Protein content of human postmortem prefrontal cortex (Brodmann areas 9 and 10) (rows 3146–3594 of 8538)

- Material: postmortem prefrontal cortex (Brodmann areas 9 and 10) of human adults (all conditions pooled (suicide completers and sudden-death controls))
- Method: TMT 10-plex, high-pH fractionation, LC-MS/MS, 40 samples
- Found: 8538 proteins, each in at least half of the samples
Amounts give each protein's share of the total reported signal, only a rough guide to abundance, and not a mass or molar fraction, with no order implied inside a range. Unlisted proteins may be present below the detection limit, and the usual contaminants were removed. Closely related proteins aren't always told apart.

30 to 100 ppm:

| Gene | Accession |
| --- | --- |
| ABCC8 | Q09428 |
| ABTB3 | A6QL63 |
| ACADS | P16219 |
| ACYP1 | G3V2U7 |
| ADRM1 | Q16186 |
| AFG1L | Q8WV93 |
| AGT | P01019 |
| AIDA | Q96BJ3 |
| AKAP1 | Q92667 |
| ALAD | P13716 |
| ALPL | P05186 |
| AMPD3 | Q01432 |
| ANKLE2 | Q86XL3 |
| ANKRD29 | Q8N6D5 |
| ANKRD34A | Q69YU3 |
| ANKRD44 | Q8N8A2 |
| ANO8 | Q9HCE9 |
| AP3M1 | Q9Y2T2 |
| APBB1 | O00213 |
| APEX1 | P27695 |
| APRT | P07741 |
| ARAP2 | Q8WZ64 |
| ARC | Q7LC44 |
| ARFGAP3 | Q9NP61 |
| ARHGEF6 | Q15052 |
| ARL15 | A0A087WUW9 |
| ARPC5 | O15511 |
| ASAP2 | O43150 |
| ASNS | P08243 |
| ASPA | P45381 |
| ASTN2 | O75129 |
| ATL3 | Q6DD88 |
| ATP6AP2 | O75787 |
| ATRN | O75882 |
| ATRX | P46100 |
| B4E1Z4 | B4E1Z4 |
| BABAM1 | Q9NWV8 |
| BAG2 | O95816 |
| BAG3 | O95817 |
| BCAT1 | P54687 |
| BECN1 | Q14457 |
| BLTP2 | Q14667 |
| BRCC3 | P46736 |
| BRI3BP | Q8WY22 |
| BSCL2 | J3KQ12 |
| BTBD17 | A6NE02 |
| C1orf198 | Q9H425 |
| CACNB1 | Q02641 |
| CBR3 | O75828 |
| CCDC51 | Q96ER9 |
| CCS | O14618 |
| CDH11 | P55287 |
| CDH6 | P55285 |
| CELF1 | G5EA30 |
| CELF4 | Q9BZC1 |
| CERS1 | P27544 |
| CFAP36 | Q96G28 |
| CGNL1 | Q0VF96 |
| CHD2 | O14647 |
| CHGA | P10645 |
| CHML | P26374 |
| CHMP7 | Q8WUX9 |
| CIAPIN1 | Q6FI81 |
| CIRBP | Q14011 |
| CMPK2 | Q5EBM0 |
| CMTR1 | Q8N1G2 |
| CNN3 | Q15417 |
| COBL | O75128 |
| COG1 | Q8WTW3 |
| COG2 | Q14746 |
| COG7 | P83436 |
| COL4A1 | P02462 |
| COPE | O14579 |
| COPZ1 | F8VVA7 |
| COQ10A | Q96MF6 |
| COQ5 | Q5HYK3 |
| CORO2A | Q92828 |
| COX7B | P24311 |
| CP | P00450 |
| CPNE2 | Q96FN4 |
| CRBN | Q96SW2 |
| CSMD2 | Q7Z408 |
| CSNK1A1 | P48729 |
| CSNK2A2 | P19784 |
| CTNNBL1 | A0A087WUB9 |
| CTSB | P07858 |
| CTTNBP2NL | Q9P2B4 |
| CUL9 | Q8IWT3 |
| CYFIP1 | Q7L576 |
| CYTH1 | Q15438 |
| CYTH2 | Q99418 |
| DAPK3 | O43293 |
| DCAF7 | P61962 |
| DCN | P07585 |
| DCTN6 | O00399 |
| DDI2 | Q5TDH0 |
| DGKE | P52429 |
| DGKG | P49619 |
| DHTKD1 | Q96HY7 |
| DIAPH2 | C9J6U3 |
| DNM2 | P50570 |
| DOP1B | Q9Y3R5 |
| DRG2 | P55039 |
| DSP | P15924 |
| DTX3 | Q8N9I9 |
| DYRK1A | Q13627 |
| EGLN1 | Q9GZT9 |
| EHD4 | Q9H223 |
| EHHADH | Q08426 |
| EIF1B | O60739 |
| EIF2B4 | Q9UI10 |
| EIF4E | P06730 |
| ELP3 | Q9H9T3 |
| EPHA5 | B7ZKJ3 |
| EPN2 | O95208 |
| EPS15 | P42566 |
| ERAP1 | Q9NZ08 |
| ERBB4 | Q15303 |
| ERMP1 | Q7Z2K6 |
| ETHE1 | M0QXB5 |
| EXD2 | Q9NVH0 |
| FAH | P16930 |
| FAIM2 | Q9BWQ8 |
| FAM13A | O94988 |
| FAM234B | A2RU67 |
| FBXO3 | Q9UK99 |
| FCSK | Q8N0W3 |
| FGFR3 | P22607 |
| FHIP2A | Q5W0V3 |
| FKBP9 | O95302 |
| FMR1 | Q06787 |
| FOLH1 | Q04609 |
| FOXK1 | P85037 |
| FTO | Q9C0B1 |
| FUT8 | Q9BYC5 |
| FXN | Q16595 |
| GABRA2 | P47869 |
| GADD45GIP1 | Q8TAE8 |
| GAN | Q9H2C0 |
| GBA1 | P04062 |
| GBA2 | Q9HCG7 |
| GFPT1 | Q06210 |
| GIMAP4 | G5E9W9 |
| GIPC1 | O14908 |
| GIT2 | Q14161 |
| GLDC | P23378 |
| GNG13 | Q9P2W3 |
| GOLM2 | Q6P4E1 |
| GRIK2 | Q13002 |
| GRM1 | Q13255 |
| GSDME | O60443 |
| GYS1 | P13807 |
| HACE1 | Q8IYU2 |
| HAX1 | O00165 |
| HCN2 | Q9UL51 |
| HDAC11 | Q96DB2 |
| HERC4 | Q5GLZ8 |
| HMGN1 | P05114 |
| HNRNPF | P52597 |
| HSD17B8 | Q92506 |
| HSPA13 | P48723 |
| HTRA1 | Q92743 |
| IBA57 | Q5T440 |
| ICA1L | Q8NDH6 |
| IFIT1 | P09914 |
| IFT140 | Q96RY7 |
| IFT27 | Q9BW83 |
| IL1RAPL1 | Q9NZN1 |
| ILDR2 | Q71H61 |
| INPP5F | Q9Y2H2 |
| INPPL1 | O15357 |
| IRS2 | Q9Y4H2 |
| ISCA1 | Q9BUE6 |
| ITGA7 | Q13683 |
| ITGB8 | P26012 |
| ITIH2 | P19823 |
| J3KTA2 | J3KTA2 |
| JPH4 | A0A087WWT0 |
| KCNB1 | Q14721 |
| KCNH1 | O95259 |
| KCNQ5 | F8WEA4 |
| KDSR | Q06136 |
| KIAA0319L | Q8IZA0 |
| KIAA1191 | Q96A73 |
| KIAA1671 | Q9BY89 |
| KIF13B | Q9NQT8 |
| KLC4 | Q9NSK0 |
| KLHL26 | Q53HC5 |
| KLHL3 | Q9UH77 |
| KSR2 | Q6VAB6 |
| LACTB | P83111 |
| LAMP1 | P11279 |
| LAMP5 | Q9UJQ1 |
| LCP1 | P13796 |
| LEMD2 | Q8NC56 |
| LIMS1 | P48059 |
| LIN7B | Q9HAP6 |
| LIPE | Q05469 |
| LMBRD2 | Q68DH5 |
| LONRF2 | Q1L5Z9 |
| LPCAT4 | Q643R3 |
| LRBA | P50851 |
| LRRC8B | Q6P9F7 |
| LRRC8D | Q7L1W4 |
| LRRFIP2 | Q9Y608 |
| LSM2 | Q9Y333 |
| LSM6 | P62312 |
| LUC7L | Q9NQ29 |
| LYST | Q99698 |
| MAP2K7 | O14733 |
| MAP3K7 | O43318 |
| MAPK8 | P45983 |
| MAPK9 | P45984 |
| MARK3 | J3KNR0 |
| Mgu | P10746 |
| MIB1 | Q86YT6 |
| MIB2 | Q96AX9 |
| MICAL1 | Q8TDZ2 |
| MIEF1 | B0QY95 |
| MIOS | Q9NXC5 |
| MKKS | Q9HB66 |
| MKRN2 | Q9H000 |
| MOB2 | Q70IA6 |
| MOBP | Q13875 |
| MOCS1 | Q9NZB8 |
| MOCS3 | O95396 |
| MOXD1 | Q6UVY6 |
| MRE11 | P49959 |
| MRM3 | Q9HC36 |
| MRPL15 | Q9P015 |
| MRPL19 | P49406 |
| MRPL2 | Q5T653 |
| MRPL3 | E7ETU7 |
| MRPL39 | Q9NYK5 |
| MRPL48 | Q96GC5 |
| MRPS23 | Q9Y3D9 |
| MRPS35 | P82673 |
| MSI2 | Q96DH6 |
| MTA2 | O94776 |
| MXRA7 | P84157 |
| MYOF | Q9NZM1 |
| MYORG | Q6NSJ0 |
| MYRIP | Q8NFW9 |
| NAA50 | E7EQ69 |
| NAP1L5 | Q96NT1 |
| NAPRT | G5E977 |
| NAT8L | Q8N9F0 |
| NCSTN | Q92542 |
| NDUFAF1 | Q9Y375 |
| NIPSNAP3B | Q9BS92 |
| NKRF | O15226 |
| NRBP1 | Q9UHY1 |
| NRGN | Q92686 |
| NRP1 | O14786 |
| NUCB2 | A0A087WSV8 |
| NUDT14 | O95848 |
| NUDT21 | O43809 |
| NUMB | P49757 |
| NUP214 | P35658 |
| NYAP1 | Q6ZVC0 |
| OS9 | Q13438 |
| OSBP2 | Q969R2 |
| OTUD7A | Q8TE49 |
| P2RX7 | Q99572 |
| PABPN1 | Q86U42 |
| PACSIN3 | Q9UKS6 |
| PAK6 | Q9NQU5 |
| PANK2 | Q9BZ23 |
| PAPSS1 | O43252 |
| PARVA | J3KNQ4 |
| PCDH19 | Q8TAB3 |
| PCDHAC2 | Q9Y5I4 |
| PCYOX1L | Q8NBM8 |
| PDE8B | O95263 |
| PDGFRB | P09619 |
| PDXDC1 | Q6P996 |
| PDZD2 | O15018 |
| PEAK1 | Q9H792 |
| PEF1 | Q9UBV8 |
| PELO | Q9BRX2 |
| PEX19 | P40855 |
| PGBD5 | Q8N414 |
| PI4K2A | Q9BTU6 |
| PIGK | Q92643 |
| PIGS | Q96S52 |
| PIGT | Q969N2 |
| PIK3C2A | O00443 |
| PIK3CA | P42336 |
| PIK3CB | P42338 |
| PISD | Q9UG56 |
| PLCB3 | Q01970 |
| PLEKHO2 | Q8TD55 |
| PML | P29590 |
| POGLUT1 | Q8NBL1 |
| POLR2E | P19388 |
| POLRMT | O00411 |
| PPAT | Q06203 |
| PPIH | O43447 |
| PPM1G | O15355 |
| PPOX | P50336 |
| PPP1R12B | O60237 |
| PPP2R2C | Q9Y2T4 |
| PPP2R2D | Q66LE6 |
| PREX2 | Q70Z35 |
| PRKG1 | Q13976 |
| PRR36 | Q9H6K5 |
| PRXL2B | Q8TBF2 |
| PSD2 | Q9BQI7 |
| PSMB2 | P49721 |
| PTEN | P60484 |
| PTPN9 | P43378 |
| PYCR2 | Q96C36 |
| QRSL1 | Q9H0R6 |
| RAB22A | Q9UL26 |
| RAB2B | Q8WUD1 |
| RABEP2 | Q9H5N1 |
| RAD23A | P54725 |
| RASA3 | Q14644 |
| RASA4 | O43374 |
| RBM10 | P98175 |
| RBM12 | Q9NTZ6 |
| RBM26 | Q5T8P6 |
| REEP1 | Q9H902 |
| RFTN2 | Q52LD8 |
| RGS14 | O43566 |
| RIC8A | Q9NPQ8 |
| RIN1 | Q13671 |
| RLBP1 | P12271 |
| RPA2 | P15927 |
| RPL32 | F8W727 |
| RPL36AL | Q969Q0 |
| RPLP1 | P05386 |
| RPS27L | H0YMV8 |
| RPS6KA1 | Q15418 |
| RRAGB | Q5VZM2 |
| RRAGC | Q9HB90 |
| RRAS2 | P62070 |
| RTN4RL2 | Q86UN3 |
| S100A11 | P31949 |
| SARDH | Q9UL12 |
| SARM1 | Q6SZW1 |
| SCN1B | Q07699 |
| SCN4B | Q8IWT1 |
| SEC11C | Q9BY50 |
| SEPT10 | B5ME97 |
| SERPINC1 | P01008 |
| SGCD | Q92629 |
| SGSM1 | Q2NKQ1 |
| SH2D5 | Q6ZV89 |
| SHROOM2 | Q13796 |
| SIAE | Q9HAT2 |
| SIRT3 | Q9NTG7 |
| SLC12A6 | Q9UHW9 |
| SLC15A2 | Q16348 |
| SLC16A1 | P53985 |
| SLC16A7 | O60669 |
| SLC17A6 | Q9P2U8 |
| SLC25A1 | P53007 |
| SLC25A19 | Q9HC21 |
| SLC30A3 | Q99726 |
| SLC7A5 | Q01650 |
| SLTM | Q9NWH9 |
| SMCHD1 | A6NHR9 |
| SNRK | Q9NRH2 |
| SNRPGP15 | A8MWD9 |
| SNX13 | Q9Y5W8 |
| SNX9 | Q9Y5X1 |
| SORBS3 | O60504 |
| SPECC1L | Q69YQ0 |
| SPEG | Q15772 |
| SPON1 | Q9HCB6 |
| SPRYD4 | Q8WW59 |
| SQOR | Q9Y6N5 |
| SRM | P19623 |
| SRRM2 | Q9UQ35 |
| SRSF3 | P84103 |
| STAT6 | P42226 |
| STK11 | Q15831 |
| STK4 | Q13043 |
| STMN2 | Q93045 |
| STMN3 | Q9NZ72 |
| STRADA | Q7RTN6 |
| STX17 | P56962 |
| SULT4A1 | Q9BR01 |
| SUN1 | O94901 |
| SUPT5H | O00267 |
| SVOP | Q8N4V2 |
| SYNGR1 | O43759 |
| SYNPO2 | Q9UMS6 |
| SYT11 | Q9BT88 |
| SYT17 | Q9BSW7 |
| SYT5 | O00445 |
| TAMM41 | Q96BW9 |
| TARS2 | Q9BW92 |
| TBC1D1 | Q86TI0 |
| TBL2 | Q9Y4P3 |
| TCEAL6 | Q6IPX3 |
| THOC3 | Q96J01 |
| THUMPD1 | Q9NXG2 |
| THYN1 | Q9P016 |
| TIMM10 | P62072 |
| TM9SF1 | E9PSI1 |
| TM9SF2 | Q99805 |
| TMCC1 | O94876 |
| TMED9 | Q9BVK6 |
| TMEM109 | Q9BVC6 |
| TMEM11 | P17152 |
| TMEM132A | Q24JP5 |
| TMEM132D | Q14C87 |
| TNS3 | Q68CZ2 |
| TOMM5 | Q8N4H5 |
| TPD52L1 | J3KNE7 |
| TPP1 | O14773 |
| TRAPPC13 | A5PLN9 |
| TRAPPC4 | Q9Y296 |
| TRUB1 | Q8WWH5 |
| TSSC1 | A8MUM1 |
| TTC19 | Q6DKK2 |
| TTC39C | Q8N584 |
| TTC5 | Q8N0Z6 |
| TUBB1 | Q9H4B7 |
| TUBGCP3 | Q96CW5 |
| TXNDC12 | O95881 |
| TXNDC9 | O14530 |
| UACA | Q9BZF9 |
| UBAC1 | Q9BSL1 |
| UBE2Q1 | Q7Z7E8 |
| UBE3B | Q7Z3V4 |
| UBLCP1 | Q8WVY7 |
| UBR1 | Q8IWV7 |
| UBXN1 | Q04323 |
| ULK3 | Q6PHR2 |
| UNC5A | Q6ZN44 |
| UQCRH | P07919 |
| USP19 | O94966 |
| USP4 | Q13107 |
| VAMP7 | P51809 |
| VIPAS39 | G3V4K3 |
| VPS41 | P49754 |
| VWA5A | O00534 |
| VWA7 | Q9Y334 |
| WASH2P | Q6VEQ5 |
| WBP11 | Q9Y2W2 |
| WDR26 | Q9H7D7 |
| YLPM1 | P49750 |
| YTHDF3 | A0A087WY31 |
| ZC3H15 | Q8WU90 |
| ZDHHC17 | Q8IUH5 |
| ZYX | Q15942 |